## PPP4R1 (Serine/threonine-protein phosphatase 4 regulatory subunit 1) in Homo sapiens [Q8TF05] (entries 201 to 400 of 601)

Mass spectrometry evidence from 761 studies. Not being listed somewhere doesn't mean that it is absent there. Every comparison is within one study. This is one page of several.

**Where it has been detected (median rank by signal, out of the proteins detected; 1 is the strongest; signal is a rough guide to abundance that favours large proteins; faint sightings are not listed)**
• PEO1 cells; rank 2400 of 6300 (1 study)
• Calu-3 cells (Homo sapiens with Severe acute respiratory syndrome coronavirus 2); rank 2600 of 7400 (4 studies, 2600 to 2900)
• UT-7 cells; rank 2300 of 5900 (1 study)
• dental pulp stem cells; rank 2000 of 4400 (1 study)
• Huh1 cells; rank 2400 of 5900 (2 studies, 1500 to 3200)
• skin fibroblasts; rank 2100 of 4400 (7 studies, 1400 to 5500)
• bone marrow mesenchymal stromal cells; rank 2400 of 5800 (1 study)
• CD4+ CAR-T cells; rank 2200 of 5100 (1 study)
• RKO cells; rank 2400 of 5900 (7 studies, 1700 to 3300)
• Patu-T cells; rank 1600 of 2800 (1 study)
• intestinal organoid monolayers (Homo sapiens with microbial community); rank 2500 of 6300 (1 study)
• 143B cells; rank 2100 of 4500 (1 study)
• A549-ACE2 cells (Homo sapiens with Severe acute respiratory syndrome coronavirus 2); rank 2400 of 6000 (2 studies, 1800 to 3000)
• HPAC cells; rank 2500 of 6100 (1 study)
• pancreatic duct-like organoids; rank 2300 of 5200 (2 studies, 1900 to 2600)
• HAP1 cells; rank 2600 of 7100 (10 studies, middle half 2200 to 2800)
• JJN-3 cells; rank 2900 of 8400 (1 study)
• nasal epithelium ALI culture (Homo sapiens with Severe acute respiratory syndrome coronavirus 2); rank 2100 of 4300 (1 study)
• HGEK-16 gingival keratinocytes (Homo sapiens with Aggregatibacter aphrophilus with Aggregatibacter actinomycetemcomitans); rank 1800 of 3300 (1 study)
• bronchoalveolar lavage fluid; rank 2200 of 4600 (1 study)
• RC-K8 cells; rank 2800 of 7800 (1 study)
• SK-MEL-239 cells; rank 2200 of 4700 (1 study)
• iPSC-derived myoblasts; rank 2400 of 5700 (1 study)
• Huh7 cells (Homo sapiens with SARS coronavirus); rank 2600 of 6500 (1 study)
• ERα-CALUX cells; rank 2200 of 4700 (1 study)
• lung adenocarcinoma cells; rank 2700 of 7100 (2 studies, 2500 to 2900)
• A549-hACE2 cells (Homo sapiens with Severe acute respiratory syndrome coronavirus 2); rank 2600 of 6700 (1 study)
• kidney tubular epithelial cells; rank 3100 of 9200 (1 study)
• A-498 cells; rank 2800 of 7400 (1 study)
• NCI-H929 cells; rank 3000 of 8500 (1 study)
• iPSC-derived neuronal cells; rank 2800 of 7600 (1 study)
• umbilical vein endothelial cells; rank 2500 of 5900 (3 studies, 2300 to 2800)
• ML-2 cells; rank 2500 of 5800 (1 study)
• HFFF-TERT fibroblasts (Homo sapiens with Human betaherpesvirus 5); rank 2700 of 7000 (2 studies, 2300 to 3200)
• GSC456 glioblastoma stem cells; rank 2700 of 7000 (1 study)
• AGS cells; rank 2600 of 6400 (2 studies, 2400 to 2900)
• vertebra bone marrow; rank 2400 of 5400 (1 study)
• bone marrow mesenchymal progenitor cells; rank 1900 of 3500 (1 study)
• A549-hACE2 cells; rank 2700 of 6700 (1 study)
• meibomian gland carcinoma cells; rank 2000 of 3800 (1 study)
• Huh7 cells; rank 2900 of 7600 (7 studies, 1500 to 4800)
• KGN cells; rank 2100 of 4100 (3 studies, 2100 to 2700)
• SEM cells; rank 3000 of 8100 (1 study)
• neuroepithelial stem cells; rank 1900 of 3200 (1 study)
• prostate cancer cells; rank 3300 of 9600 (1 study)
• A549-ACE2 cells; rank 2600 of 6000 (2 studies, 2000 to 3200)
• nasal epithelium ALI culture; rank 2200 of 4300 (1 study)
• articular chondrocytes; rank 2800 of 7200 (1 study)
• urothelial tumor cells; rank 2000 of 3700 (1 study)
• NCI-H1975 cells; rank 2500 of 5500 (2 studies, 1900 to 3000)
• Calu-3 cells; rank 2900 of 7400 (2 studies, 2500 to 3300)
• pericytes; rank 2700 of 6500 (1 study)
• TT cells; rank 3000 of 8100 (1 study)
• A549 cells; rank 2700 of 6500 (21 studies, middle half 2400 to 3200)
• HFFF2 cells; rank 2800 of 6700 (1 study)
• brain organoids (Homo sapiens with Oropouche virus); rank 2400 of 5200 (1 study)
• NCI-H2030 cells; rank 2500 of 5600 (2 studies, 2500 to 2600)
• SKOV3-IP1 cells; rank 2700 of 6300 (1 study)
• U1 cells (Homo sapiens with Human immunodeficiency virus 1); rank 2700 of 6400 (1 study)
• synovial fibroblasts; rank 2600 of 6000 (1 study)
• embryonic stem cells; rank 3100 of 8100 (4 studies, 2700 to 4100)
• KCNR cells; rank 3200 of 8700 (1 study)
• RS4;11 cells; rank 2600 of 5800 (1 study)
• pericytes (Homo sapiens with Human immunodeficiency virus 1 with Severe acute respiratory syndrome coronavirus 2); rank 2700 of 6500 (1 study)
• Caki-1 cells; rank 2000 of 3400 (1 study)
• MDA-MB-415 cells; rank 2200 of 4000 (1 study)
• Tig120 fibroblasts; rank 2000 of 3500 (1 study)
• NCI-H23 cells; rank 2500 of 5400 (2 studies, 1400 to 3600)
• A549 cells (Homo sapiens with Severe acute respiratory syndrome coronavirus 2); rank 2600 of 6000 (2 studies, 2500 to 2800)
• HepG2 cells; rank 2800 of 7000 (16 studies, middle half 2300 to 3400)
• SW480 cells; rank 3000 of 7900 (5 studies, 2300 to 4000)
• HMC3 cells; rank 3100 of 8200 (1 study)
• U937 cells; rank 2600 of 5800 (5 studies, 1800 to 3100)
• KURAMOCHI cells; rank 2500 of 5100 (1 study)
• MM.1S cells; rank 2800 of 6800 (5 studies, 2300 to 4200)
• SH-SY5Y cells; rank 3000 of 7500 (11 studies, middle half 2300 to 3300)
• breast tumor; rank 2600 of 5800 (2 studies, 2400 to 2800)
• fibroblasts; rank 2800 of 6800 (5 studies, 1500 to 3500)
• ECRF24 cells; rank 2000 of 3300 (1 study)
• bladder cancer cell lines; rank 2400 of 4900 (1 study)
• pericytes (Homo sapiens with Severe acute respiratory syndrome coronavirus 2); rank 2800 of 6500 (1 study)
• NCH82 cells; rank 1800 of 2600 (1 study)
• oral squamous cell carcinoma; rank 2300 of 4600 (1 study)
• SCC61 cells; rank 2000 of 3300 (1 study)
• skin; rank 2400 of 4700 (3 studies, 1800 to 2400)
• cardiac microtissue; rank 2000 of 3300 (1 study)
• A431/CCKBR cells; rank 2100 of 3500 (1 study)
• myoblasts; rank 2100 of 3400 (1 study)
• epidermis of skin equivalent; rank 2100 of 3700 (1 study)
• SET-2 cells; rank 2700 of 5900 (1 study)
• prostate tumor orthograft (Homo sapiens with Mus musculus); rank 1800 of 2700 (1 study)
• Caki-2 cells; rank 2000 of 3300 (1 study)
• SUM159PT cells; rank 2700 of 5600 (5 studies, 1500 to 3500)
• RPMI 8226 cells; rank 2500 of 4900 (1 study)
• A673 cells; rank 2800 of 5900 (2 studies, 1800 to 3700)
• COR-L24 cells; rank 3300 of 8500 (1 study)
• SNU-423 cells; rank 2900 of 6600 (1 study)
• head and neck squamous cell carcinoma tumor; rank 3400 of 9200 (1 study)
• WM239A cells; rank 3000 of 7200 (1 study)
• D283 Med cells; rank 3500 of 9600 (1 study)
• MEG-01 cells; rank 3100 of 7300 (2 studies, 2800 to 3400)
• A375 cells; rank 2900 of 6200 (7 studies, 820 to 4600)
• THP-1 cells; rank 2800 of 6000 (11 studies, middle half 2500 to 3600)
• tear fluid; rank 2000 of 3100 (2 studies)
• SK-MEL-147 cells; rank 3200 of 8000 (1 study)
• myoblasts (Homo sapiens with Zika virus); rank 2100 of 3300 (1 study)
• SKM-1 cells; rank 2800 of 6000 (1 study)
• AC16 cells (Homo sapiens with Severe acute respiratory syndrome coronavirus 2); rank 2400 of 4400 (1 study)
• Caco-2 cells; rank 2600 of 5200 (5 studies, 2400 to 3500)
• LPS141 cells; rank 3000 of 6600 (1 study)
• RPE1 cells; rank 2300 of 3800 (4 studies, 1600 to 2900)
• NB4 cells; rank 2900 of 6000 (1 study)
• A549 cells (Homo sapiens with Influenza A virus); rank 3100 of 7100 (4 studies, 2200 to 3900)
• Flp-In 293 cells; rank 3200 of 7700 (1 study)
• NCI-H1650 cells; rank 2100 of 3300 (1 study)
• HEK293T cells; rank 3100 of 7000 (23 studies, middle half 2700 to 4000)
• PNT1A cells; rank 2700 of 5300 (1 study)
• ARPE-19 cells; rank 3000 of 6600 (2 studies, 3000 to 3100)
• hepatic stellate cells; rank 3000 of 6400 (1 study)
• foreskin fibroblasts; rank 3200 of 7200 (1 study)
• Jurkat cells; rank 3200 of 7100 (10 studies, middle half 2600 to 3700)
• HepAD38 cells; rank 2500 of 4400 (1 study)
• PLB-985 cells; rank 2900 of 5900 (1 study)
• glioblastoma cells; rank 3200 of 7200 (3 studies, 1800 to 3900)
• TIG-3 cells; rank 3100 of 6700 (1 study)
• HCT116 cells; rank 2900 of 6000 (23 studies, middle half 2600 to 3200)
• metastatic pancreatic ductal adenocarcinoma tumor; rank 3100 of 7000 (1 study)
• LS180 cells; rank 3900 of 11000 (1 study)
• HaCaT cells; rank 3400 of 8400 (3 studies, 3100 to 3500)
• HFFF2 cells (Homo sapiens with Human betaherpesvirus 5); rank 3100 of 6800 (1 study)
• low-density neutrophils; rank 2100 of 3200 (1 study)
• MV4-11 cells; rank 3100 of 6700 (5 studies, 2600 to 4400)
• pelvis bone marrow; rank 2800 of 5500 (1 study)
• low-grade serous ovarian carcinoma cell lines; rank 2800 of 5500 (1 study)
• aortic smooth muscle cells; rank 2800 of 5300 (1 study)
• LS1034 cells; rank 3400 of 7900 (1 study)
• retinal pigment epithelium; rank 3200 of 7100 (1 study)
• colorectal tumor; rank 3800 of 10000 (1 study)
• UPMD2 cells; rank 2200 of 3200 (1 study)
• melanoma; rank 3300 of 7400 (2 studies, 3000 to 3600)
• MCF-7 cells; rank 3100 of 6500 (18 studies, middle half 2800 to 3700)
• exocrine pancreas; rank 3200 of 6700 (1 study)
• lung; rank 3300 of 7300 (4 studies, 2300 to 4200)
• A1847 cells; rank 2600 of 4400 (1 study)
• cultured adipocytes; rank 3000 of 6000 (1 study)
• HPNE cells; rank 2700 of 4900 (1 study)
• iPSC-derived cardioids; rank 2600 of 4600 (1 study)
• JHOC-5 cells; rank 3200 of 6900 (2 studies, 1900 to 4600)
• monocytes; rank 2300 of 3400 (2 studies, 2000 to 2500)
• T47D cells; rank 2900 of 5700 (2 studies, 2700 to 3200)
• HK-2 cells (Homo sapiens with Severe acute respiratory syndrome coronavirus 2); rank 2600 of 4300 (1 study)
• 22Rv1 cells; rank 3200 of 6700 (3 studies, 3000 to 4200)
• OCI-AML2 cells; rank 2800 of 5200 (2 studies, 2300 to 3400)
• vertebra; rank 3000 of 5700 (1 study)
• mature monocyte-derived dendritic cells (Homo sapiens with human herpesvirus 1); rank 2400 of 3800 (1 study)
• hESC-derived organoids; rank 3300 of 7200 (1 study)
• ME-1 cells; rank 3000 of 5800 (1 study)
• Huh7 cells (Homo sapiens with Severe acute respiratory syndrome coronavirus 2); rank 3400 of 7600 (1 study)
• pancreatic islets; rank 3300 of 6900 (1 study)
• Hep3B2.1-7 cells; rank 3200 of 6600 (1 study)
• PL-21 cells; rank 3000 of 5700 (1 study)
• tumor; rank 3100 of 6200 (1 study)
• HEK293 Flp-In cells; rank 3700 of 8400 (1 study)
• Capan-2 cells; rank 2800 of 4900 (1 study)
• BT-20 cells; rank 3100 of 6000 (2 studies, 2800 to 3500)
• SW48 cells; rank 2300 of 3400 (1 study)
• OV231 cells; rank 3400 of 7200 (1 study)
• VCaP cells; rank 3400 of 7100 (1 study)
• iPSC-derived cardiac cells; rank 3300 of 6800 (1 study)
• pancreatic neuroendocrine neoplasm; rank 3400 of 7000 (1 study)
• monocyte-derived macrophages; rank 3100 of 5800 (3 studies, 3000 to 3400)
• LNCaP cells; rank 3200 of 6300 (5 studies, 1800 to 4100)
• A549-ACE2 cells (Homo sapiens with Severe acute respiratory syndrome-related coronavirus); rank 3100 of 5700 (1 study)
• Merkel cell carcinoma xenograft tumor (Homo sapiens with Mus musculus); rank 4200 of 11000 (1 study)
• Ishikawa cells; rank 3400 of 6800 (1 study)
• HPAF-II cells; rank 2900 of 4900 (1 study)
• activated CD4+ T cells; rank 2400 of 3400 (1 study)
• ovarian tumor; rank 3500 of 7300 (3 studies, 3000 to 4000)
• SIG-M5 cells; rank 3100 of 5800 (1 study)
• MelJuSo cells; rank 3300 of 6700 (1 study)
• H4 cells; rank 2900 of 5100 (1 study)
• OCI-AML5 cells; rank 3200 of 5900 (1 study)
• soleus muscle; rank 3100 of 5800 (1 study)
• HEK293 cells; rank 3500 of 7100 (28 studies, middle half 3100 to 4100)
• MOLM-13 cells; rank 3600 of 7600 (2 studies)
• cardiac fibroblasts; rank 2600 of 3900 (1 study)
• induced pluripotent stem cells; rank 3700 of 7800 (12 studies, middle half 2700 to 4000)
• cerebral organoids; rank 3500 of 7200 (4 studies, 1700 to 4500)
• cultured cancer cells; rank 3800 of 8300 (1 study)
• Mono-Mac-6 cells; rank 3200 of 6000 (1 study)
• OPM-2 cells; rank 3800 of 8100 (1 study)
• SK-MEL-2 cells; rank 3400 of 6600 (1 study)
• BT-549 cells; rank 3500 of 7000 (3 studies, 3200 to 4400)
• DKFZ-BT66 cells; rank 3200 of 5700 (1 study)
• MM6 cells; rank 3200 of 5900 (1 study)
• HEK293T cells (Homo sapiens with Severe acute respiratory syndrome coronavirus 2); rank 3100 of 5200 (1 study)
• T cells; rank 3000 of 5100 (3 studies, 2700 to 3600)
• trophectoderm-like cells; rank 3900 of 8600 (1 study)
• OCI-AML3 cells; rank 3300 of 6000 (1 study)
• pelvis; rank 3100 of 5400 (1 study)